## PF3D7_1358900 – GTP-binding protein, putative in Plasmodium falciparum [C0H5I9]

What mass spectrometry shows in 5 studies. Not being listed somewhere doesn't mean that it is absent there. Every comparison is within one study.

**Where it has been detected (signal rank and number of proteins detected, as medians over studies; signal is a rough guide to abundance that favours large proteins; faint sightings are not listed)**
- asexual blood stage (Plasmodium falciparum with Homo sapiens)	rank 1100 of 5900 (1 study)
- cultured cells	rank 1400 of 3800 (2 studies, 1200 to 1500)
- stage V gametocytes	rank 1200 of 2300 (1 study)
- cultured cells (Plasmodium falciparum with Homo sapiens)	rank 1400 of 2600 (1 study)
- gametocytes	rank 2700 of 4300 (1 study)